# ANKLE2 (Ankyrin repeat and LEM domain containing 2), Bos taurus

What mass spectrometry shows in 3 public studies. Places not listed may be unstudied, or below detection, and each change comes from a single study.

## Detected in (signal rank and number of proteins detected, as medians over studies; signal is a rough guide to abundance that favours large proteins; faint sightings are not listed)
testis; rank 1500 of 4400 (1 study)
arcuate nucleus; rank 2500 of 4300 (1 study)
myoblasts; rank 3200 of 4800 (1 study)